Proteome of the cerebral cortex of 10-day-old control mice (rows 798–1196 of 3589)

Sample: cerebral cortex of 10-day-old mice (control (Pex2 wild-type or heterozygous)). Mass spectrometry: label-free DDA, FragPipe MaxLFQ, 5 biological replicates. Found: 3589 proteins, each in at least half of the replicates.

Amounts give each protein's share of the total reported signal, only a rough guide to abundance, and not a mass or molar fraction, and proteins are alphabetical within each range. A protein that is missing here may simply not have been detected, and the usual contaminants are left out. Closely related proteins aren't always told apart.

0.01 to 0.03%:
Aak1 (AP2-associated protein kinase 1); Aars1 (Alanine--tRNA ligase, cytoplasmic); Abi2 (Abl interactor 2); Ablim1 (Actin-binding LIM protein 1); Abr (Active breakpoint cluster region-related protein); Acaa2 (3-ketoacyl-CoA thiolase, mitochondrial); Acadl (Long-chain specific acyl-CoA dehydrogenase, mitochondrial); Aco1 (Cytoplasmic aconitate hydratase); Acp1 (Low molecular weight phosphotyrosine protein phosphatase); Acsbg1 (Long-chain-fatty-acid--CoA ligase ACSBG1); Actn1 (Alpha-actinin-1); Actr3b (Actin-related protein 3B); Adar (Double-stranded RNA-specific adenosine deaminase); Add3 (Gamma-adducin); Adgrl3 (Adhesion G protein-coupled receptor L3); Adh5 (Alcohol dehydrogenase class-3); Ado (2-aminoethanethiol dioxygenase); Agk (Acylglycerol kinase, mitochondrial); Ahcy (Adenosylhomocysteinase); Ahsa1 (Activator of 90 kDa heat shock protein ATPase homolog 1); Aimp2 (Aminoacyl tRNA synthase complex-interacting multifunctional protein 2); Ak3 (GTP:AMP phosphotransferase AK3, mitochondrial).
Akap5 (A-kinase anchor protein 5); Akap7 (A-kinase anchor protein 7 isoform alpha); Akr1b1 (Aldo-keto reductase family 1 member B1); Alad (Delta-aminolevulinic acid dehydratase); Aldh1b1 (Aldehyde dehydrogenase X, mitochondrial); Aldh6a1 (Methylmalonate-semialdehyde/malonate-semialdehyde dehydrogenase [acylating], mitochondrial); Alyref (THO complex subunit 4); Anp32b (Acidic leucine-rich nuclear phosphoprotein 32 family member B); Anxa5 (Annexin A5); Anxa6 (Annexin A6); Ap1g1 (AP-1 complex subunit gamma-1); Ap1m1 (AP-1 complex subunit mu-1); Ap2s1 (AP-2 complex subunit sigma); Ap3b2 (AP-3 complex subunit beta-2); Ap3d1 (AP-3 complex subunit delta-1); Ap3s1 (AP-3 complex subunit sigma-1); Aplp1 (Amyloid beta precursor like protein 1); Apoa4 (Apolipoprotein A-IV); Apoo (MICOS complex subunit Mic26); App (Amyloid-beta precursor protein); Appl1 (DCC-interacting protein 13-alpha); Aqp4 (Aquaporin-4).
Arf6 (ADP-ribosylation factor 6); Arfgap1 (ADP-ribosylation factor GTPase-activating protein 1); Arhgap1 (Rho GTPase-activating protein 1); Arpc3 (Actin-related protein 2/3 complex subunit 3); Arpc5l (Actin-related protein 2/3 complex subunit 5-like protein); Asrgl1 (Isoaspartyl peptidase/L-asparaginase); Atat1 (Alpha-tubulin N-acetyltransferase 1); Atl1 (Atlastin-1); Atox1 (Copper transport protein ATOX1); Atp2b4 (Plasma membrane calcium-transporting ATPase 4); Atp6v1f (V-type proton ATPase subunit F); Atp6v1g1 (V-type proton ATPase subunit G 1); Atp6v1g2 (V-type proton ATPase subunit G 2); Atxn10 (Ataxin-10); Bag6 (Large proline-rich protein BAG6); Baiap2 (BAR/IMD domain-containing adapter protein 2); Bcas1 (Breast carcinoma-amplified sequence 1 homolog); Blvrb (Flavin reductase (NADPH)); Btf3l4 (Transcription factor BTF3 homolog 4); C1qbp (Complement component 1 Q subcomponent-binding protein, mitochondrial); Cacna2d1 (Voltage-dependent calcium channel subunit alpha-2/delta-1); Cacybp (Calcyclin-binding protein).
Cadm1 (Cell adhesion molecule 1); Cadm4 (Cell adhesion molecule 4); Calu (Calumenin); Camk1d (Calcium/calmodulin-dependent protein kinase type 1D); Camk2g (Calcium/calmodulin-dependent protein kinase type II subunit gamma); Capza1 (F-actin-capping protein subunit alpha-1); Cat (Catalase); Cd47 (Leukocyte surface antigen CD47); Cdc37 (Hsp90 co-chaperone Cdc37); Cdh2 (Cadherin-2); Cds2 (Phosphatidate cytidylyltransferase 2); Cep170 (Centrosomal protein of 170 kDa); Chl1 (Neural cell adhesion molecule L1-like protein); Chmp4b (Charged multivesicular body protein 4b); Ckap4 (Cytoskeleton-associated protein 4); Clptm1 (Putative lipid scramblase CLPTM1); Cnpy2 (Protein canopy homolog 2); Copa (Coatomer subunit alpha); Copb1 (Coatomer subunit beta); Copb2 (Coatomer subunit beta'); Cops2 (COP9 signalosome complex subunit 2); Cops3 (COP9 signalosome complex subunit 3).
Cops4 (COP9 signalosome complex subunit 4); Cox7a2l (Cytochrome c oxidase subunit 7A2-like, mitochondrial); Cpe (Carboxypeptidase E); Crk (Adapter molecule crk); Cse1l (Exportin-2); Cspg5 (Chondroitin sulfate proteoglycan 5); Ctbp1 (C-terminal-binding protein 1); Ctnna2 (Catenin alpha-2); Ctsb (Cathepsin B); Cul3 (Cullin-3); Cyb5a (Cytochrome b5); Cyb5r3 (NADH-cytochrome b5 reductase 3); Cyfip2 (Cytoplasmic FMR1-interacting protein 2); Dad1 (Dolichyl-diphosphooligosaccharide--protein glycosyltransferase subunit DAD1); Dars1 (Aspartate--tRNA ligase, cytoplasmic); Dazap1 (DAZ-associated protein 1); Dbnl (Drebrin-like protein); Dctn3 (Dynactin subunit 3); Ddah2 (Putative hydrolase DDAH2); Ddt (D-dopachrome decarboxylase); Ddx1 (ATP-dependent RNA helicase DDX1); Ddx17 (Probable ATP-dependent RNA helicase DDX17).
Diras2 (GTP-binding protein Di-Ras2); Dlg2 (Disks large homolog 2); Dlg3 (Disks large homolog 3); Dlg4 (Disks large homolog 4); Dnajb11 (DnaJ homolog subfamily B member 11); Dnajc6 (Auxilin); Dnm3 (Dynamin-3); Dpp3 (Dipeptidyl peptidase 3); Drg2 (Developmentally-regulated GTP-binding protein 2); Dusp3 (Dual specificity protein phosphatase 3); Dync1i1 (Cytoplasmic dynein 1 intermediate chain 1); Efl1 (Elongation factor-like GTPase 1); Ehd1 (EH domain-containing protein 1); Ehd3 (EH domain-containing protein 3); Eif2s1 (Eukaryotic translation initiation factor 2 subunit 1); Eif2s3x (Eukaryotic translation initiation factor 2 subunit 3, X-linked); Eif3a (Eukaryotic translation initiation factor 3 subunit A); Eif3b (Eukaryotic translation initiation factor 3 subunit B); Eif3d (Eukaryotic translation initiation factor 3 subunit D); Eif3f (Eukaryotic translation initiation factor 3 subunit F); Eif3i (Eukaryotic translation initiation factor 3 subunit I); Eif3l (Eukaryotic translation initiation factor 3 subunit L).
Eif4e (Eukaryotic translation initiation factor 4E); Eif4g1 (Eukaryotic translation initiation factor 4 gamma 1); Eif4g2 (Eukaryotic translation initiation factor 4 gamma 2); Elavl2 (ELAV-like protein 2); Epb41l3 (Band 4.1-like protein 3); Epdr1 (Mammalian ependymin-related protein 1); Epha4 (Ephrin type-A receptor 4); Eprs1 (Bifunctional glutamate/proline--tRNA ligase); Erc1 (ELKS/Rab6-interacting/CAST family member 1); Erc2 (ERC protein 2); Erh (Enhancer of rudimentary homolog); Eri3 (ERI1 exoribonuclease 3); Etfb (Electron transfer flavoprotein subunit beta); Farp1 (FERM, ARHGEF and pleckstrin domain-containing protein 1); Farsa (Phenylalanine--tRNA ligase alpha subunit); Farsb (Phenylalanine--tRNA ligase beta subunit); Fdps (Farnesyl pyrophosphate synthase); Fis1 (Mitochondrial fission 1 protein); Fkbp2 (Peptidyl-prolyl cis-trans isomerase FKBP2); Fkbp8 (Peptidyl-prolyl cis-trans isomerase FKBP8); Flna (Filamin-A); Flot1 (Flotillin-1).
Flot2 (Flotillin-2); Fn3krp (Ketosamine-3-kinase); Fsd1 (Fibronectin type III and SPRY domain-containing protein 1); G3bp2 (Ras GTPase-activating protein-binding protein 2); Gabarapl2 (Gamma-aminobutyric acid receptor-associated protein-like 2); Ganab (Neutral alpha-glucosidase AB); Gars1 (Glycine--tRNA ligase); Gdap1 (Ganglioside-induced differentiation-associated protein 1); Gdap1l1 (Ganglioside-induced differentiation-associated protein 1-like 1); Get3 (ATPase GET3); Gfus (GDP-L-fucose synthase); Glo1 (Lactoylglutathione lyase); Glod4 (Glyoxalase domain-containing protein 4); Glrx5 (Glutaredoxin-related protein 5, mitochondrial); Gmps (GMP synthase [glutamine-hydrolyzing]); Gnai3 (Guanine nucleotide-binding protein G(i) subunit alpha-3); Gnas (Guanine nucleotide-binding protein G(s) subunit alpha isoforms short); Gnaz (Guanine nucleotide-binding protein G(z) subunit alpha); Gnb5 (Guanine nucleotide-binding protein subunit beta-5); Gphn (Gephyrin); Grb2 (Growth factor receptor-bound protein 2); Gria1 (Glutamate receptor 1).
Gria2 (Glutamate receptor 2); Grik3 (Glutamate receptor ionotropic, kainate 3); Grm3 (Metabotropic glutamate receptor 3); Gspt1 (Eukaryotic peptide chain release factor GTP-binding subunit ERF3A); Gsr (Glutathione reductase, mitochondrial); Gstm5 (Glutathione S-transferase Mu 5); Gsto1 (Glutathione S-transferase omega-1); Gucy1a1 (Guanylate cyclase soluble subunit alpha-1); Hadha (Trifunctional enzyme subunit alpha, mitochondrial); Hadhb (Trifunctional enzyme subunit beta, mitochondrial); Hars1 (Histidine--tRNA ligase, cytoplasmic); Hdgf (Hepatoma-derived growth factor); Hdhd2 (Haloacid dehalogenase-like hydrolase domain-containing protein 2); Hebp1 (Heme-binding protein 1); Hid1 (Protein HID1); Hnrnpdl (Heterogeneous nuclear ribonucleoprotein D-like); Hnrnpf (Heterogeneous nuclear ribonucleoprotein F); Hnrnph2 (Heterogeneous nuclear ribonucleoprotein H2); Hp1bp3 (Heterochromatin protein 1-binding protein 3); Hpcal4 (Hippocalcin-like protein 4); Hsd17b12 (Very-long-chain 3-oxoacyl-CoA reductase); Hspa4l (Heat shock 70 kDa protein 4L).
Hyou1 (Hypoxia up-regulated protein 1); Idi1 (Isopentenyl-diphosphate Delta-isomerase 1); Ilf3 (Interleukin enhancer-binding factor 3); Impa1 (Inositol monophosphatase 1); Inpp1 (Inositol polyphosphate 1-phosphatase); Ipo5 (Importin-5); Itch (E3 ubiquitin-protein ligase Itchy); Kctd12 (BTB/POZ domain-containing protein KCTD12); Kgd4 (Alpha-ketoglutarate dehydrogenase component 4); Kif21b (Kinesin-like protein KIF21B); Kif2a (Kinesin-like protein KIF2A); Klc2 (Kinesin light chain 2); Ktn1 (Kinectin); Lars1 (Leucine--tRNA ligase, cytoplasmic); Limch1 (LIM and calponin homology domains-containing protein 1); Lrp1 (Prolow-density lipoprotein receptor-related protein 1); Lrpprc (Leucine-rich PPR motif-containing protein, mitochondrial); Lrrc59 (Leucine-rich repeat-containing protein 59); Macf1 (Microtubule-actin cross-linking factor 1, isoforms 1/2/3/4); Magoh (Protein mago nashi homolog); Maoa (Amine oxidase [flavin-containing] A); Map2k4 (Dual specificity mitogen-activated protein kinase kinase 4).
Mapk10 (Mitogen-activated protein kinase 10); Mat2a (S-adenosylmethionine synthase isoform type-2); Matk (Megakaryocyte-associated tyrosine-protein kinase); Mcts2 (Malignant T-cell-amplified sequence 2); Me1 (NADP-dependent malic enzyme); Mlc1 (Membrane protein MLC1); Mocs3 (Adenylyltransferase and sulfurtransferase MOCS3); Mrps34 (Small ribosomal subunit protein mS34); Mtarc2 (Mitochondrial amidoxime reducing component 2); Mthfd1 (C-1-tetrahydrofolate synthase, cytoplasmic); Myh9 (Myosin-9); Napa (Alpha-soluble NSF attachment protein); Nars1 (Asparagine--tRNA ligase, cytoplasmic); Naxd (ATP-dependent (S)-NAD(P)H-hydrate dehydratase); Nbea (Neurobeachin); Nceh1 (Neutral cholesterol ester hydrolase 1); Ndufa10 (NADH dehydrogenase [ubiquinone] 1 alpha subcomplex subunit 10, mitochondrial); Ndufa3 (NADH dehydrogenase [ubiquinone] 1 alpha subcomplex subunit 3); Ndufa5 (NADH dehydrogenase [ubiquinone] 1 alpha subcomplex subunit 5); Ndufa6 (NADH dehydrogenase [ubiquinone] 1 alpha subcomplex subunit 6); Ndufab1 (Acyl carrier protein, mitochondrial); Ndufb11 (NADH dehydrogenase [ubiquinone] 1 beta subcomplex subunit 11, mitochondrial).
Ndufb3 (NADH dehydrogenase [ubiquinone] 1 beta subcomplex subunit 3); Ndufb5 (NADH dehydrogenase [ubiquinone] 1 beta subcomplex subunit 5, mitochondrial); Ndufb8 (NADH dehydrogenase [ubiquinone] 1 beta subcomplex subunit 8, mitochondrial); Ndufc2 (NADH dehydrogenase [ubiquinone] 1 subunit C2); Ndufs4 (NADH dehydrogenase [ubiquinone] iron-sulfur protein 4, mitochondrial); Ndufv3 (NADH dehydrogenase [ubiquinone] flavoprotein 3, mitochondrial); Necap1 (Adaptin ear-binding coat-associated protein 1); Nfasc (Neurofascin); Ngef (Ephexin-1); Nherf1 (Na(+)/H(+) exchange regulatory cofactor NHE-RF1); Nipsnap2 (Protein NipSnap homolog 2); Nln (Neurolysin, mitochondrial); Nmt1 (Glycylpeptide N-tetradecanoyltransferase 1); Nova2 (RNA-binding protein Nova-2); Nt5c (5'(3')-deoxyribonucleotidase, cytosolic type); Nudc (Nuclear migration protein nudC); Nudt3 (Diphosphoinositol polyphosphate phosphohydrolase 1); Nutf2 (Nuclear transport factor 2); Oat (Ornithine aminotransferase, mitochondrial); Opa1 (Dynamin-like GTPase OPA1, mitochondrial); Osbpl1a (Oxysterol-binding protein-related protein 1); Pafah1b3 (Platelet-activating factor acetylhydrolase IB subunit alpha1).
Pc (Pyruvate carboxylase, mitochondrial); Pcmt1 (Protein-L-isoaspartate(D-aspartate) O-methyltransferase); Pcnp (PEST proteolytic signal-containing nuclear protein); Pcsk1n (ProSAAS); Pcyox1 (Prenylcysteine oxidase 1); Pdcd5 (Programmed cell death protein 5); Pde2a (cGMP-dependent 3',5'-cyclic phosphodiesterase); Pdhx (Pyruvate dehydrogenase protein X component, mitochondrial); Pfdn1 (Prefoldin subunit 1); Pfdn2 (Prefoldin subunit 2); Pfdn6 (Prefoldin subunit 6); Pfkl (ATP-dependent 6-phosphofructokinase, liver type); Pgam5 (Serine/threonine-protein phosphatase PGAM5, mitochondrial); Pgd (6-phosphogluconate dehydrogenase, decarboxylating); Pgm1 (Phosphoglucomutase-1); Phf24 (PHD finger protein 24); Phyhip (Phytanoyl-CoA hydroxylase-interacting protein); Pip5k1c (Phosphatidylinositol 4-phosphate 5-kinase type-1 gamma); Plxna1 (Plexin-A1); Plxna4 (Plexin-A4); Pnp (Purine nucleoside phosphorylase); Ppp1ca (Serine/threonine-protein phosphatase PP1-alpha catalytic subunit).
Ppp1r1a (Protein phosphatase 1 regulatory subunit 1A); Ppp1r7 (Protein phosphatase 1 regulatory subunit 7); Ppp1r9b (Neurabin-2); Ppp2r5c (Serine/threonine-protein phosphatase 2A 56 kDa regulatory subunit gamma isoform); Ppp2r5e (Serine/threonine-protein phosphatase 2A 56 kDa regulatory subunit epsilon isoform); Praf2 (PRA1 family protein 2); Prkar1a (cAMP-dependent protein kinase type I-alpha regulatory subunit); Prkar2a (cAMP-dependent protein kinase type II-alpha regulatory subunit); Prmt1 (Protein arginine N-methyltransferase 1); Prmt5 (Protein arginine N-methyltransferase 5); Prune1 (Exopolyphosphatase PRUNE1); Prxl2a (Peroxiredoxin-like 2A); Psip1 (PC4 and SFRS1-interacting protein); Psmc3 (26S proteasome regulatory subunit 6A); Psmc4 (26S proteasome regulatory subunit 6B); Psmd1 (26S proteasome non-ATPase regulatory subunit 1); Psmd11 (26S proteasome non-ATPase regulatory subunit 11); Psmd13 (26S proteasome non-ATPase regulatory subunit 13); Psmd3 (26S proteasome non-ATPase regulatory subunit 3); Psmd6 (26S proteasome non-ATPase regulatory subunit 6); Psmd7 (26S proteasome non-ATPase regulatory subunit 7); Psme2 (Proteasome activator complex subunit 2).
Pten (Phosphatidylinositol 3,4,5-trisphosphate 3-phosphatase and dual-specificity protein phosphatase PTEN); Ptma (Prothymosin alpha); Ptpa (Serine/threonine-protein phosphatase 2A activator); Pum2 (Pumilio homolog 2); Rab18 (Ras-related protein Rab-18); Ralgapa1 (Ral GTPase-activating protein subunit alpha-1); Rap2b (Ras-related protein Rap-2b); Rars1 (Arginine--tRNA ligase, cytoplasmic); Reep2 (Receptor expression-enhancing protein 2); Rgs7 (Regulator of G-protein signaling 7); Rheb (GTP-binding protein Rheb); Rogdi (Protein rogdi homolog); Rpl10 (Large ribosomal subunit protein uL16); Rpl21 (Large ribosomal subunit protein eL21); Rpl30 (Large ribosomal subunit protein eL30); Rps21 (Small ribosomal subunit protein eS21); Rras2 (Ras-related protein R-Ras2); RTRAF (RNA transcription, translation and transport factor protein); Sae1 (SUMO-activating enzyme subunit 1); Scamp1 (Secretory carrier-associated membrane protein 1); Scp2 (Sterol carrier protein 2); Sec23a (Protein transport protein Sec23A).
Sec31a (Protein transport protein Sec31A); Selenot (Thioredoxin reductase-like selenoprotein T); Septin2 (Septin-2); Serbp1 (SERPINE1 mRNA-binding protein 1); Serpinh1 (Serpin H1); Sgta (Small glutamine-rich tetratricopeptide repeat-containing protein alpha); Sh3glb2 (Endophilin-B2); Sirt2 (NAD-dependent protein deacetylase sirtuin-2); Slc17a6 (Vesicular glutamate transporter 2); Slc1a4 (Neutral amino acid transporter A); Slc25a1 (Tricarboxylate transport protein, mitochondrial); Slc2a3 (Solute carrier family 2, facilitated glucose transporter member 3); Slc32a1 (Vesicular inhibitory amino acid transporter); Slc8a1 (Sodium/calcium exchanger 1); Smarca4 (SWI/SNF-related matrix-associated actin-dependent regulator of chromatin subfamily A member 4); Smarcc2 (SWI/SNF complex subunit SMARCC2); Snap47 (Synaptosomal-associated protein 47); Snd1 (Staphylococcal nuclease domain-containing protein 1); Snrnp70 (U1 small nuclear ribonucleoprotein 70 kDa); Snrpb (Small nuclear ribonucleoprotein-associated protein B); Snrpd2 (Small nuclear ribonucleoprotein Sm D2); Snx12 (Sorting nexin-12).
Spr (Sepiapterin reductase); Srcin1 (SRC kinase signaling inhibitor 1); Ssb (Lupus La protein homolog); Stmn2 (Stathmin-2); Strap (Serine-threonine kinase receptor-associated protein); Stub1 (E3 ubiquitin-protein ligase CHIP); Stx7 (Syntaxin-7); Sv2b (Synaptic vesicle glycoprotein 2B); Syngap1 (Ras/Rap GTPase-activating protein SynGAP); Synj1 (Synaptojanin-1); Tbca (Tubulin-specific chaperone A); Tbcb (Tubulin-folding cofactor B); Tecr (Very-long-chain enoyl-CoA reductase); Thop1 (Thimet oligopeptidase); Tln1 (Talin-1); Tmed10 (Transmembrane emp24 domain-containing protein 10); Tmem65 (Transmembrane protein 65); Tnc (Tenascin); Tnik (Traf2 and NCK-interacting protein kinase); Tnr (Tenascin-R); Tollip (Toll-interacting protein); Tomm22 (Mitochondrial import receptor subunit TOM22 homolog).
Tomm40 (Mitochondrial import receptor subunit TOM40 homolog); Tpp2 (Tripeptidyl-peptidase 2); Tppp3 (Tubulin polymerization-promoting protein family member 3); Tra2b (Transformer-2 protein homolog beta); Trap1 (Heat shock protein 75 kDa, mitochondrial); Trim2 (Tripartite motif-containing protein 2); Tsn (Translin); Tspan7 (Tetraspanin-7); Txndc17 (Thioredoxin domain-containing protein 17); Txnl1 (Thioredoxin-like protein 1); U2af1 (Splicing factor U2AF 35 kDa subunit); U2af2 (Splicing factor U2AF 65 kDa subunit); Ube2o ((E3-independent) E2 ubiquitin-conjugating enzyme UBE2O); Ube2v1 (Ubiquitin-conjugating enzyme E2 variant 1); Ube3a (Ubiquitin-protein ligase E3A); Ufm1 (Ubiquitin-fold modifier 1); Ugp2 (UTP--glucose-1-phosphate uridylyltransferase); Usp9x (Ubiquitin carboxyl-terminal hydrolase 9X); Vat1l (Synaptic vesicle membrane protein VAT-1 homolog-like); Vps26b (Vacuolar protein sorting-associated protein 26B); Wars1 (Tryptophan--tRNA ligase, cytoplasmic); Wasf1 (Actin-binding protein WASF1).
Wdr13 (WD repeat-containing protein 13); Wwc1 (Protein KIBRA); Xpnpep1 (Xaa-Pro aminopeptidase 1).